## clec-85 (C-type LECtin) in Caenorhabditis elegans

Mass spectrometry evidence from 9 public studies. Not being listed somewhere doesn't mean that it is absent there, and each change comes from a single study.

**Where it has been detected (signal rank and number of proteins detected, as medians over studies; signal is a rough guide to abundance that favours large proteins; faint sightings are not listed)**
intestine; rank 1400 of 2100 (1 study)
whole animal; rank 1600 of 2200 (1 study)
larva; rank 2300 of 3300 (1 study)
whole body; rank 2900 of 5100 (3 studies, 2100 to 3400)
young adult; rank 3500 of 5400 (1 study)

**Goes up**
whole L1 larvae of Caenorhabditis elegans (wild type N2); UV-B (60 mJ/cm2, 6 h) vs mock treatment: 3.7× (n=5)
whole L1 larvae of Caenorhabditis elegans lin-52(n771) mutants; UV-B (60 mJ/cm2, 6 h) vs mock treatment: 4× (n=5)
whole adult C. elegans worms; day 5 vs day 1 of adulthood, wild type: 2.3× (n=4)
whole adult C. elegans worms; day 15 vs day 1 of adulthood, wild type: 1.8× (n=4)
whole adult Caenorhabditis elegans worms fed E. coli HT115; tif-1A RNAi vs control RNAi at adult day 12: quantified only in tif-1A day 12 (n=5)

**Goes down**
whole adult Caenorhabditis elegans worms fed E. coli HT115; ncl-1 RNAi vs control RNAi at adult day 2: 1.9× (n=5)
whole adult Caenorhabditis elegans worms fed E. coli HT115; ncl-1 RNAi vs control RNAi at adult day 6: 2.1× (n=5)
whole adult Caenorhabditis elegans worms fed E. coli HT115; adult day 12 vs adult day 2, both control RNAi: quantified only in control day 2 (n=5)
whole 4-day-old adult Caenorhabditis elegans EG1285 unc-47p::GFP GABAergic reporter worms; 200 µg/mL silica nanoparticles vs water mock control: 2.4× (n=6)
1-day-old adult Caenorhabditis elegans sek-1 mutant worms; cisplatin (300 ug/ml, 6 h) vs untreated, in sek-1 mutants: 1.5× (n=4)